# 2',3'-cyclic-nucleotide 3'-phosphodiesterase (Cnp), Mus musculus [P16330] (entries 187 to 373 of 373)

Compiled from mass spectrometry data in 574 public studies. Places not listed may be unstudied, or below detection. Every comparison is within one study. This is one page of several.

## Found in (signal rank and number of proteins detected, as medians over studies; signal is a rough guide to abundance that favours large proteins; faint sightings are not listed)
Hoxb8-derived macrophages	#3000 of 5100 (2 studies, 2700 to 3200)
macrophages	#3100 of 5500 (2 studies, 2500 to 3700)
cardiomyocytes	#3200 of 5800 (2 studies, 2600 to 3800)
mast cells	#3400 of 6600 (1 study)
epididymal white adipose tissue	#3300 of 6200 (3 studies, 1800 to 3800)
small cell lung cancer cells	#3200 of 5700 (1 study)
ovary	#3300 of 5900 (1 study)
IMG microglial cells	#3700 of 7700 (2 studies)
pericytes	#3000 of 5000 (1 study)
skin fibroblasts	#3200 of 5400 (1 study)
blood progenitor cells	#4000 of 8300 (1 study)
pancreatic epithelial cells	#3200 of 5400 (1 study)
immortalized bone marrow-derived macrophages	#3500 of 6300 (1 study)
bone marrow monocytes	#2900 of 4100 (1 study)
right ventricle	#3200 of 5000 (2 studies, 3000 to 3400)
Ba/F3 cells	#3300 of 5300 (2 studies, 3100 to 3600)
pancreatic islets	#3900 of 7200 (4 studies, 1900 to 5000)
kidney	#3700 of 6300 (10 studies, middle half 2900 to 3800)
primary neurons	#4500 of 9200 (1 study)
embryonic fibroblasts	#3800 of 6700 (7 studies, 2200 to 5600)
LM3 cells	#3600 of 5800 (1 study)
pancreatic cancer organoids	#3400 of 5100 (1 study)
mIMCD3 cells	#3600 of 5500 (1 study)
bEnd.3 cells	#3600 of 5300 (2 studies, 3500 to 3600)
RAW264.7 cells	#3900 of 6200 (1 study)
fibroblasts	#4400 of 7900 (1 study)
embryonic stem cells	#4200 of 7000 (8 studies, middle half 3300 to 4600)
BV-2 cells	#4000 of 6200 (3 studies, 3200 to 4900)
neuroblastoma tumor	#4600 of 8200 (2 studies, 4100 to 5200)
kidney tubules	#4200 of 6600 (1 study)
C2C12 cells	#4500 of 7200 (1 study)
cortical neurons	#4200 of 6000 (3 studies, 1800 to 5900)
mini-oocytes	#4200 of 6000 (1 study)

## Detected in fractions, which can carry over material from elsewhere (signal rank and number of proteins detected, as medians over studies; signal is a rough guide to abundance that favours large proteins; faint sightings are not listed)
brain and spinal cord, myelin	#7 of 4400 (1 study)
brain, myelin	#3 of 640 (5 studies, 1 to 4)
spinal cord, insoluble fraction	#9 of 3800 (1 study)
brain, synaptic vesicles	#9 of 3100 (1 study)
synaptosomes	#9 of 2300 (2 studies)
cerebral cortex, synaptoneurosomes	#16 of 5500 (2 studies, 6 to 25)
brain, synaptoneurosomes	#14 of 4300 (1 study)
cerebral cortex, synaptic fraction	#11 of 1700 (1 study)
brain, membranes	#22 of 3700 (4 studies, 9 to 82)
sciatic nerve, myelin	#12 of 1000 (1 study)
cerebellum, synaptic membranes	#22 of 3000 (1 study)
striatum, crude synaptosomes	#12 of 830 (1 study)
forebrain, integral membranes	#21 of 1900 (1 study)
hippocampus, plaque penumbra 1	#10 of 360 (1 study)
brain, extracellular vesicles	#20 of 1300 (5 studies, 9 to 40)
hippocampus, P2 membrane fraction	#30 of 2900 (1 study)
striatum, synaptosomes	#37 of 4300 (2 studies, 3 to 71)
cerebral cortex, synaptosomes	#49 of 6400 (2 studies, 45 to 53)
inferior colliculus, synaptosome-enriched P2 fraction	#45 of 4700 (1 study)
hippocampus, plaque penumbra 2	#15 of 440 (1 study)
brain, synaptosomes	#31 of 1800 (1 study)
hippocampus, synaptic membranes	#41 of 2900 (1 study)
brain, amyloid plaques	#26 of 610 (1 study)
frontal cortex, synaptosomes	#63 of 2800 (1 study)
hippocampus, synaptosomes	#85 of 3900 (6 studies, 35 to 280)
hippocampus, cytosol	#120 of 7800 (1 study)
cerebral cortex, cytosol	#130 of 8200 (1 study)
striatum, synaptic membranes	#82 of 2700 (2 studies, 28 to 140)
prefrontal cortex, synaptic membranes	#88 of 3100 (1 study)
T-cell blasts, T-cell immunological synaptosomes	#92 of 3300 (1 study)
cerebral cortex, synaptic membranes	#54 of 1100 (1 study)
brain, mitochondria	#85 of 2400 (3 studies, 20 to 230)
striatum synaptosomes, synaptosomes	#95 of 2500 (1 study)
hippocampus, senile plaques	#32 of 250 (1 study)
lung, extracellular vesicles	#120 of 2600 (1 study)
spleen, integral membranes	#120 of 2200 (1 study)
hippocampus, autophagic vesicles	#120 of 1800 (1 study)
striatum, extracellular vesicles	#90 of 790 (1 study)
T-cell blasts, exosomes	#190 of 3100 (1 study)
brain microvessels, microvascular fragments	#340 of 9100 (1 study)
hippocampus, FACS-sorted mossy fiber synaptosomes	#190 of 2400 (1 study)
cytotoxic T cells, extracellular vesicles	#150 of 1100 (2 studies, 150 to 160)
T cells, extracellular vesicles	#150 of 620 (1 study)
splenic dendritic cells, plasma membrane	#220 of 1400 (1 study)
brain, nucleus	#370 of 3100 (1 study)
skeletal muscle, integral membranes	#240 of 1100 (1 study)
tail tendon, soluble fraction	#430 of 2600 (1 study)
striatum, synaptic mitochondria	#280 of 1000 (1 study)
induced regulatory T cells, cell surface	#420 of 2400 (1 study)
dermal microvascular endothelial cells, extracellular vesicles	#520 of 3300 (1 study)
blood plasma, extracellular vesicles	#360 of 1500 (1 study)
lung, integral membranes	#440 of 2200 (1 study)
bone marrow, membranes	#900 of 8500 (1 study)
brain, pericentric heterochromatin	#620 of 2800 (1 study)
urinary bladder, integral membranes	#540 of 1800 (1 study)
gastrocnemius muscle, soluble fraction	#1300 of 4300 (1 study)
lung, nuclear extract	#1700 of 7400 (1 study)
heart left ventricle, soluble fraction	#1700 of 5500 (1 study)

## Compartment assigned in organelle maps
plasma membrane	kidney, liver, E14TG2a cells

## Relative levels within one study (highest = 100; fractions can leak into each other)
right atrium 100, left atrium 57, left ventricle 52, right ventricle 43
glomerular endothelial cells 100, podocytes 64, mesangial cells 11
cerebellum 100, telencephalon 90, heart 33, skeletal muscle 32, down to kidney 22
brain 100, liver 6, kidney 6
spleen 100, thymus 70, lung 27
cerebellum 100, hippocampus 52, cerebral cortex 33
brain 100, liver 8, kidney 7
brain 100, subcutaneous white adipose tissue 3, spleen 2, lung 2, down to heart 1
dorsal spinal cord 100, sciatic nerve 73, dorsal root ganglion 36, paw skin 6
fractions of 4T1 cells: small extracellular vesicles 100, motile vesicles 54, large extracellular vesicles 47, 2800 g pellet 28, down to blebbisomes 26

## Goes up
brain of C57BL/6J mice; 4 weeks vs 1 week of age: 38× (n=9)
primary cortico-hippocampal neurons from Atg16l1flox:CAG-CreTmx mice cultured in vitro; Atg16l1 knockout (tamoxifen) vs wild type (ethanol): 2× (n=3)
intestinal epithelial cells isolated from the colon of mice; wild-type Citrobacter rodentium infection vs uninfected: 1.4× (n=2)
leukemia stem cell-enriched GFP+Kit+ bone marrow cells from mice transplanted with LSK cells transduced with an oncogene; AML1-ETO-driven vs MLL-AF9-driven leukemia: 1.9× (n=4)
Lin-negative leukemia stem cells sorted from spleens of leukemic mice; Slc6a6 (TauT) knockout vs wild type: 1.8× (n=5)
quiescent primary lung fibroblasts from mice, grown to confluence in culture; 32 °C vs 37 °C, both in 350 mOsm/l medium: 1.4× (n=2)
macrophages differentiated in culture from mouse Hoxb8 progenitors with M-CSF; LPS (100 ng/ml, 24 h) vs untrained: 2.2× (n=4)
macrophages differentiated in culture from mouse Hoxb8 progenitors with M-CSF; poly(I:C) (10 µg/ml, 24 h) vs untrained: 2.7× (n=4)
mouse embryonic fibroblast (MEF) cells; osmotic stress (sucrose 450 mosm/L, 24 h) vs control medium, both Bpgm knockdown: 1.5× (n=5)
allograft tumors of mouse melanoma cells grown in C57BL/6 mice; Ndufs4 knockout vs non-targeting control: 1.3× (n=4)
pancreatic islets of female mice; beta-cell Vps41 knockout vs floxed control: 1.9× (n=3)
mouse RAW264.7 macrophage cell line; IFN-γ and LPS (24 h) vs untreated: 2.5× (n=3, technical repeats)
phagosomes isolated from RAW264.7 mouse macrophages; IFN-γ activation vs resting: 5× (n=3)
RAW264.7-Dox-Cas9 mouse macrophage cells with Cas9 induced by doxycycline; LPS vs untreated, in ROSA control knockout cells: 1.6× (n=3)
neural retina of mice; AdipoR1 knockout vs wild type: 2.1× (n=6)
skeletal muscle of C57BL/6N mice; CAG-TFAM overexpression vs control: 4× (n=4)
back skin of mice; old vs young: 1.5× (n=4)
spleen of C57BL/6J mice; 4 weeks vs 1 week of age: 2.8× (n=10)
testis of six-week-old male C57 mice; NHWD870 (4 mg/kg, 3 weeks) vs untreated: 1.4× (n=3)

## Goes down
primary B cells from mouse lymph nodes; activated vs naive: 2.2× (n=3)
B cells purified from lymph nodes of adult C57BL/6 mice; anti-IgM + anti-CD40 (40 h) vs naive: 1.8× (n=3)
B cells purified from lymph nodes of adult C57BL/6 mice; anti-IgM + anti-CD40 + IL-4 (40 h) vs naive: 3.2× (n=3)
B cells purified from lymph nodes of adult C57BL/6 mice; anti-IgM + IL-4 (40 h) vs naive: 2.2× (n=3)
sorted CD45-intermediate B220-intermediate IgM-negative pro- and pre-B cell precursors from bone marrow of mice; leukemia with heterozygous mutant IL7R vs control pro/pre-B cells: 3.1× (n=3)
sorted CD45-intermediate B220-intermediate IgM-negative pro- and pre-B cell precursors from bone marrow of mice; leukemia with homozygous mutant IL7R vs control pro/pre-B cells: 5.7× (n=3)
brainstem of 10-day-old mice; Pex2 knockout vs control: 1.6× (n=5)
primary CD4+ T cells from mice transduced with an empty vector; CD3/CD28 activation for 24 h vs non-stimulated, empty vector: 1.8× (n=4)
primary CD4+ T cells from mice transduced with an empty vector; CD3/CD28 activation for 48 h vs non-stimulated, empty vector: 2.2× (n=4)
CD8+ T cells from wild-type mice; CD3/CD28 stimulation for 48 h vs not stimulated, Foxk1 knockout: 2.5× (n=4)
cerebellum of 10-day-old mice; Pex2 knockout vs control: 1.6× (n=5)
cerebral cortex of 10-day-old mice; Pex2 knockout vs control: 2.2× (n=5)
cochleae of male BALB/c mice vs cochleae of adult male BALB/c mice; neonatal vs normal-hearing adult: 4× (n=3)
mouse embryonic stem cell-derived gastruloids; 72 h vs 0 h: quantified only in 0 h (n=3)
mouse embryonic stem cell-derived gastruloids; 96 h vs 0 h: quantified only in 0 h (n=3)
heart tissue of mice; heterozygous Chchd10 mutant knock-in vs wild type: 1.4× (n=4)
Slc33a1 knockout KPK mouse lung cancer cells; Slc33a1 knockout with empty vector vs Slc33a1 cDNA add-back: 1.3× (n=3)
livers of adult female mice after 24 h fasting; hepatocyte Tsc1 knockout with RagA GTP vs wild type: 1.4× (n=4)
liver of mice; liver-specific Lonp1 knockout vs wild type: 1.7× (n=3)
liver of mice; high-fat diet vs low-fat diet: 1.5× (n=5)
liver of mice; high-fat diet vs normal chow diet: 1.8× (n=8)
mouse MBEC4 brain microvascular endothelial cells; low arginine vs normal arginine medium, both with DMSO: 1.5× (n=3)
naive CD4+ T cells purified from spleens of mice; 24 h activation with anti-CD3/CD28 vs resting, young mice: 2.5× (n=3)
right ventricle of mice; Pkp2 conditional knockout vs control: 1.3× (n=5)
sciatic nerve of 4-week-old male mice; spared nerve injury vs sham surgery, 14 days after: 1.5× (n=6)
flow-sorted splenic CD4+ T cells from Plasmodium chabaudi-infected mice at day 6 of infection; activated (CD11a-positive) vs control (CD11a-negative) CD4+ T cells, in wild-type mice: 2.1× (n=3)
flow-sorted splenic CD4+ T cells from Plasmodium chabaudi-infected mice at day 6 of infection; activated (CD11a-positive) vs control (CD11a-negative) CD4+ T cells, in P2rx7 knockout mice: 2× (n=3)

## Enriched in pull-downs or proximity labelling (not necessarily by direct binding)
streptavidin pull-downs of biotinylated proteins from isolated cortical blood vessels of adult mice with astrocyte-specific AAV expression; astrocyte TurboID endfoot pull-down vs tdTomato control pull-down, both PBS-injected: 3× (n=3)
streptavidin pull-downs of biotinylated proteins from isolated cortical blood vessels of adult mice with astrocyte-specific AAV expression; astrocyte TurboID endfoot pull-down vs tdTomato control pull-down, both LPS-injected: 3.4× (n=3)
pull-downs with anti-gephyrin or control binders from cortex and hippocampus lysates of adult C57BL/6J mice vs pull-downs with control IgG from cortex and hippocampus lysates of adult C57BL/6J mice; anti-gephyrin antibody 3B11 pull-down vs control IgG pull-down: 3.1× (n=3, technical repeats)
pull-downs with anti-gephyrin or control binders from cortex and hippocampus lysates of adult C57BL/6J mice; anti-gephyrin DARPin-hFc 27F3 pull-down vs control DARPin E3_5-hFc pull-down: 2.1× (n=3, technical repeats)
pull-downs with anti-gephyrin or control binders from cortex and hippocampus lysates of adult C57BL/6J mice; anti-gephyrin DARPin-hFc 27G2 pull-down vs control DARPin E3_5-hFc pull-down: 3.1× (n=3, technical repeats)
anti-14-3-3θ pull-downs from cortex of 3-month-old mice vs rabbit IgG control pull-downs from cortex of 3-month-old mice; anti-14-3-3θ pull-down vs rabbit IgG pull-down in Cre control mice: 10× (n=12)
immunoprecipitates from lysed sciatic dorsal root ganglia of adult mice; AMPK-alpha pull-down vs normal IgG pull-down, after sham injury: 3× (n=2)
immunoprecipitates from lysed sciatic dorsal root ganglia of adult mice; AMPK-alpha pull-down vs normal IgG pull-down, after sciatic nerve axotomy: 2.8× (n=2)
anti-FLAG pull-downs from Atg7 knockout mouse embryonic fibroblasts; ATG7(2) pull-down vs empty vector pull-down: quantified only in ATG7(2) bait (n=3)

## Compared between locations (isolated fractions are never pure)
extracellular vesicles from mouse 4T1 breast cancer cells; MoVes vs small EVs: 1.6× lower (n=3)
Mus musculus brain; MDVs vs parental mitochondria, PINK1 wild-type: 19× lower (n=3)
Mus musculus brain; MDVs vs parental mitochondria, PINK1 knockout: 17× lower (n=3)
Mus musculus; brain capillary fraction vs whole brain lysate: 3.1× lower (n=4)
Mus musculus; isolated brain endothelial cells vs full brain tissue: 15× lower (n=4)
Mus musculus; GFP-positive interneurons vs GFP-negative cells, both sham: 1.8× lower (n=6)
Mus musculus; cTECs vs mTECs: 1.5× lower (n=3)
Mus musculus; dentate gyrus granule cells vs CA pyramidal cells: 2.1× lower (n=2)
Mus musculus; dorsal spinal cord vs dorsal root ganglia: 2.6× higher (n=6)
Mus musculus; kidney vs brain: 18× lower (n=2)
Mus musculus; kidney vs brain: 15× lower (n=2)
Mus musculus nuclear extract; kidney vs liver, ZT4: 2.3× lower (n=3)
Mus musculus nuclear extract; kidney vs liver, ZT7: 2.4× lower (n=3)
Mus musculus; liver vs brain: 16× lower (n=2)
Mus musculus; liver vs brain: 12× lower (n=2)
Mus musculus; lung vs kidney: quantified only in lung (n=3)
Mus musculus nuclear extract; lung vs liver, ZT7: 2.8× higher (n=3)
Mus musculus nuclear extract; lung vs liver, ZT10: 2.5× higher (n=3)
Mus musculus; mesangial cells vs endothelial cells: 9× lower (n=5)
Mus musculus; podocytes vs endothelial cells: 1.5× lower (n=5)
heart tissue of mice; right atrium vs right ventricle: 2.3× higher (n=3)
Mus musculus T-cell blasts; TIS vs parental cell lysate: 46× higher (n=3)
Mus musculus T-cell blasts; exosomes vs parental cell lysate: 25× higher (n=3)
Mus musculus T-cell blasts; TIS vs parental cell lysate: 58× higher (n=3)
Mus musculus T-cell blasts; exosomes vs parental cell lysate: 14× higher (n=3)
soleus muscle of mice, dissected into parts; tendon vs muscle-tendon junction: 4.4× higher (n=4)
Mus musculus; thymus vs spleen: 1.5× lower (n=3)

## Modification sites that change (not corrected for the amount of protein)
S4 phosphorylation (P16330): ULK1/ULK2 double knockout mouse embryonic fibroblasts; HBSS starvation (1 h) vs fed DMEM, in ULK1-re-expressing cells: 1.8× higher (n=5)
S9 phosphorylation (P16330): hippocampus of adult male C57BL/6N mice; pilocarpine-induced status epilepticus vs mock treatment, both 4 h after, diazepam given to both: 1.3× higher (n=4)
T200 phosphorylation (P16330): hippocampus of adult male C57BL/6N mice; pilocarpine-induced status epilepticus vs mock treatment, both 4 h after, diazepam given to both: 2× higher (n=4)